**Snx27, Sorting nexin-27, Mus musculus [Q3UHD6] (entries 1 to 163 of 327)**

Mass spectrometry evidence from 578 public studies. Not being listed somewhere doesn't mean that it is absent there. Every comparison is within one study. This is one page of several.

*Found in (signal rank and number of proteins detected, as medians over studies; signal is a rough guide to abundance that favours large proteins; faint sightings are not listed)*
- midbrain [#720 of 5100 (1 study)]
- spermatocytes [#850 of 7000 (1 study)]
- glomeruli [#1100 of 9700 (1 study)]
- kidney glomerulus [#1100 of 8800 (1 study)]
- lung adenocarcinoma cells [#870 of 5500 (1 study)]
- spinal cord stem cell cultures [#840 of 4900 (1 study)]
- MH22a cells [#970 of 6300 (1 study)]
- KP-1 cells [#770 of 3600 (1 study)]
- alveolar macrophages [#810 of 4000 (1 study)]
- liver sinusoidal endothelial cells [#1000 of 6500 (1 study)]
- liver endothelial cells [#830 of 4100 (1 study)]
- round spermatids [#1000 of 6100 (2 studies, 660 to 1400)]
- forebrain [#1200 of 7600 (1 study)]
- dentate gyrus [#860 of 3800 (2 studies, 580 to 1100)]
- podocytes [#1100 of 5500 (2 studies, 1000 to 1100)]
- blood myeloid cells [#1100 of 6000 (1 study)]
- thalamus [#1400 of 8800 (1 study)]
- forebrain excitatory neurons [#1000 of 4700 (1 study)]
- KPK cells [#940 of 3700 (1 study)]
- cortical astrocytes [#1300 of 6500 (1 study)]
- prefrontal cortex [#1200 of 5600 (4 studies, 790 to 1800)]
- hippocampal neurons [#1400 of 7300 (2 studies, 1300 to 1600)]
- embryo [#1300 of 5700 (1 study)]
- testis [#1300 of 5500 (8 studies, middle half 990 to 1700)]
- B16-F10 cells [#1500 of 7400 (1 study)]
- preosteoclasts [#1300 of 5600 (1 study)]
- spinal cord macrophages [#1600 of 8400 (1 study)]
- brainstem [#1200 of 5000 (2 studies, 1100 to 1400)]
- blastocyst [#1200 of 4400 (3 studies, 1200 to 2600)]
- cortico-hippocampal neurons [#1100 of 3800 (1 study)]
- hypothalamus [#1100 of 3900 (9 studies, middle half 860 to 1300)]
- glomerular endothelial cells [#1200 of 4000 (1 study)]
- immortalized macrophages [#1300 of 4900 (1 study)]
- mIMCD-3 cells [#1300 of 5100 (2 studies, 1100 to 1600)]
- MIN6 cells [#1400 of 5600 (2 studies, 1100 to 1700)]
- cultured microglia [#1600 of 7000 (1 study)]
- cerebral cortex [#1300 of 5000 (13 studies, middle half 1200 to 1900)]
- BV-2 cells [#1500 of 6100 (4 studies, 1100 to 2300)]
- nucleus accumbens [#1200 of 3600 (2 studies)]
- immortalized bone marrow-derived macrophages [#1500 of 5400 (2 studies, 1000 to 1900)]
- BMA3.1A7 cells [#1500 of 5500 (1 study)]
- bone marrow inflammatory monocytes [#1700 of 6700 (1 study)]
- spleen T cells [#1200 of 3300 (1 study)]
- retinal progenitor cells [#1400 of 4700 (1 study)]
- cortical neurons (Mus musculus with West Nile virus) [#1500 of 4800 (1 study)]
- somites [#1800 of 7500 (1 study)]
- lung neutrophils [#1300 of 4000 (2 studies, 1200 to 1500)]
- activated B cells [#1900 of 7800 (2 studies, 1600 to 2200)]
- spinal cord neural stem cells [#1600 of 5400 (1 study)]
- cerebellum [#1300 of 3600 (11 studies, middle half 1100 to 1600)]
- B16 cells [#1600 of 5600 (1 study)]
- striatum [#1600 of 5400 (8 studies, middle half 1300 to 1800)]
- microglia [#1600 of 5600 (10 studies, middle half 1500 to 1700)]
- reticulocytes [#960 of 2000 (1 study)]
- nucleus pulposus [#1400 of 4300 (1 study)]
- brain [#1400 of 4400 (45 studies, middle half 1200 to 1600)]
- IMG microglial cells [#1900 of 7700 (2 studies, 980 to 2900)]
- head [#1700 of 5800 (1 study)]
- cortical cultures [#1400 of 4200 (1 study)]
- astrocytes [#1800 of 6800 (2 studies, 1600 to 2000)]
- MutuDC cells [#1800 of 6400 (1 study)]
- bone marrow-derived macrophages [#1700 of 6100 (9 studies, middle half 1600 to 1800)]
- cortex [#1100 of 2500 (3 studies, 1000 to 1600)]
- hippocampus [#1400 of 4300 (38 studies, middle half 1200 to 1800)]
- corpus callosum [#1600 of 5100 (2 studies, 1400 to 1700)]
- neocortex [#1600 of 5100 (1 study)]
- anterior presomitic mesoderm [#1900 of 7500 (1 study)]
- GT1-7 cells [#1400 of 3700 (1 study)]
- oocytes [#1500 of 4700 (2 studies, 1300 to 1800)]
- RAW264.7 cells [#1600 of 5100 (4 studies, 1400 to 1800)]
- kidney medullary cells [#1500 of 4200 (1 study)]
- Ba/F3 cells [#1600 of 5300 (2 studies, 1500 to 1800)]
- ML-1 cells [#1900 of 7000 (1 study)]
- cortical cultures (Mus musculus with Human alphaherpesvirus 1) [#1500 of 4100 (1 study)]
- peritoneal macrophages [#1900 of 6800 (1 study)]
- posterior presomitic mesoderm [#2000 of 7400 (1 study)]
- sciatic nerve [#1700 of 5500 (6 studies, 1000 to 2200)]
- NSC-34 cells [#1900 of 6300 (1 study)]
- Hoxb8-derived macrophages [#1700 of 5100 (2 studies, 1400 to 2000)]
- thymus [#2100 of 7800 (3 studies, 2100 to 2600)]
- frontal cortex [#1700 of 5400 (2 studies, 1300 to 2200)]
- naive CD4+ T cells [#1500 of 4200 (2 studies, 970 to 2100)]
- blood progenitor cells [#2200 of 8300 (1 study)]
- lung tumor [#1800 of 5500 (1 study)]
- neural progenitor cells [#1600 of 4600 (2 studies, 1300 to 2000)]
- pancreatic cancer organoids [#1700 of 5100 (1 study)]
- inhibitory forebrain neurons [#1500 of 3800 (1 study)]
- ventral tegmental area [#1400 of 3200 (1 study)]
- cancer-associated fibroblasts [#1800 of 5500 (1 study)]
- kidney [#1800 of 5500 (22 studies, middle half 1600 to 2100)]
- bone marrow [#1600 of 4400 (4 studies, 1400 to 3900)]
- glomerulus [#1600 of 4200 (5 studies, 850 to 2100)]
- mixed forebrain culture [#1400 of 3300 (1 study)]
- cortical thymic epithelial cells [#1300 of 2900 (1 study)]
- cortical neurons [#1800 of 5200 (8 studies, middle half 1300 to 2100)]
- MEF cells [#1800 of 5100 (1 study)]
- fibroblasts [#2000 of 6400 (2 studies, 1600 to 2400)]
- muscle [#1500 of 3500 (2 studies, 1200 to 1800)]
- N9 microglia [#2000 of 6300 (1 study)]
- retina [#1700 of 4500 (11 studies, middle half 1400 to 1900)]
- leukemia stem cells [#2000 of 6100 (2 studies, 1400 to 2600)]
- adipose tissue [#2100 of 6500 (1 study)]
- peripheral nerve [#1400 of 2900 (1 study)]
- neural retina [#2000 of 6200 (2 studies, 1700 to 2300)]
- cardiac outflow tract [#2000 of 6200 (1 study)]
- tenocytes [#2000 of 6200 (1 study)]
- spinal cord [#1500 of 3400 (4 studies, 1100 to 1600)]
- neural stem cells [#1700 of 4000 (3 studies, 670 to 1700)]
- dorsal root ganglion [#2300 of 7900 (3 studies, 2100 to 3700)]
- subcutaneous adipose tissue [#2100 of 6200 (2 studies, 1700 to 2400)]
- spermatogonia [#2000 of 5900 (2 studies, 1900 to 2200)]
- neuroblastoma tumor [#2400 of 8200 (2 studies, 2300 to 2500)]
- Purkinje cells [#1400 of 2600 (1 study)]
- pancreatic cancer cells [#2200 of 7100 (1 study)]
- J774A.1 cells [#2000 of 5900 (1 study)]
- marginal zone B cells [#1900 of 4900 (1 study)]
- splenic marginal zone B cells [#1900 of 4900 (1 study)]
- B cells [#2200 of 6800 (2 studies)]
- diaphragm [#2100 of 6100 (1 study)]
- lineage-negative bone marrow cells [#1700 of 4000 (1 study)]
- kidney tubules [#2100 of 6100 (2 studies, 2000 to 2200)]
- bone marrow neutrophils [#1700 of 4000 (3 studies, 1300 to 1800)]
- AML cells [#2100 of 5600 (1 study)]
- splenic red pulp macrophages [#2200 of 6400 (1 study)]
- heart left ventricle [#2000 of 5000 (3 studies, 1400 to 2200)]
- NIH-3T3 cells [#2000 of 5300 (6 studies, 1400 to 2300)]
- primary neurons [#2700 of 9200 (1 study)]
- 8-cell embryo [#1700 of 3900 (2 studies, 1600 to 1800)]
- cultured hippocampal neurons [#1900 of 4400 (1 study)]
- embryonic fibroblasts [#2200 of 6400 (21 studies, middle half 1900 to 2400)]
- NCU10K cells [#1700 of 3600 (1 study)]
- gonadal white adipocytes [#2500 of 7600 (1 study)]
- embryo head [#2400 of 7400 (1 study)]
- gastruloids [#2000 of 5000 (1 study)]
- C2C12 cells [#2200 of 6100 (2 studies, 2000 to 2500)]
- olfactory bulb [#1700 of 3600 (3 studies, 1200 to 2200)]
- peritoneal exudate cells [#2000 of 4700 (1 study)]
- pancreatic islets [#2400 of 7200 (4 studies, 1700 to 3100)]
- subcutaneous white adipose tissue [#2300 of 6100 (3 studies, 2200 to 2400)]
- LLC cells [#2100 of 5500 (1 study)]
- RAW264.7 cells (Mus musculus with Streptococcus suis) [#1500 of 2800 (1 study)]
- LM3 cells [#2200 of 5800 (1 study)]
- lymph node T cells [#2400 of 7000 (1 study)]
- morula [#1900 of 4300 (2 studies, 1600 to 2200)]
- colon [#2300 of 6100 (6 studies, 1100 to 3400)]
- T cells [#2400 of 6800 (2 studies, 2300 to 2600)]
- cerebral microvessels [#1400 of 2300 (1 study)]
- MPC3 cells [#1500 of 2500 (1 study)]
- hematopoietic progenitor cells [#2400 of 6600 (1 study)]
- medial prefrontal cortex [#1500 of 2400 (1 study)]
- femur [#2400 of 6200 (1 study)]
- spleen B cells [#2300 of 5900 (2 studies, 2100 to 2500)]
- right atrium [#2200 of 5500 (2 studies, 1800 to 2600)]
- pericytes [#2100 of 5000 (1 study)]
- gastric epithelial cells [#2000 of 4400 (1 study)]
- synovial fluid cells [#1700 of 3100 (1 study)]
- blood basophils [#1900 of 3700 (1 study)]
- lung [#2400 of 6300 (15 studies, middle half 2100 to 2700)]
- C2C12 myotubes [#1900 of 3800 (3 studies, 1700 to 2000)]
- left atrium [#2200 of 5300 (2 studies, 1700 to 2700)]
- CGR8 cells [#2400 of 6000 (1 study)]
- liver-recruited macrophages [#2100 of 4600 (1 study)]
- CLU177 cells [#2000 of 4100 (1 study)]